# Pseudomonas aeruginosa pqsH (2-heptyl-3-hydroxy-4(1H)-quinolone synthase)

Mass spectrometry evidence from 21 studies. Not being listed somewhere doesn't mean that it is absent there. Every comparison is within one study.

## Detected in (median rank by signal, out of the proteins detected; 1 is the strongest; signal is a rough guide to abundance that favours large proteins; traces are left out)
  pellicle biofilm: #320 of 1800 (1 study)
  cultured cells: #740 of 2800 (17 studies, middle half 560 to 1200)
  cultured cells (Pseudomonas aeruginosa with Pseudomonas phage WCHPA-P1): #1200 of 3400 (1 study)
  cultured cells (Pseudomonas aeruginosa with Pseudomonas phage phiKZ): #1800 of 3000 (2 studies, 1600 to 2000)

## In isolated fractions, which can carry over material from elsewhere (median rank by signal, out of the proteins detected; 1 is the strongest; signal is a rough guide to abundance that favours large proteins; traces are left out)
  cultured cells, membranes: #570 of 3600 (1 study)

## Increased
  nutrient-replete growth vs 48 h nitrogen starvation, in Pseudomonas aeruginosa UCBPP-PA14 cells in MOPS minimal medium: 3.1-fold (n=4)
  6 h vs 1 h of growth, in Pseudomonas aeruginosa PA14 liquid cultures: 2.9-fold (n=4)
  10 h vs 1 h of growth, in Pseudomonas aeruginosa PA14 liquid cultures: 2.8-fold (n=4)

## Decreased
  oxaborole-resistant mutant 5 vs wild type, in Pseudomonas aeruginosa cultured in LB medium to early stationary phase: 1.8-fold (n=4)
  oxaborole-resistant mutant 7 vs wild type, in Pseudomonas aeruginosa cultured in LB medium to early stationary phase: 1.7-fold (n=4)
  oxaborole-resistant mutant 11 vs wild type, in Pseudomonas aeruginosa cultured in LB medium to early stationary phase: 1.7-fold (n=4)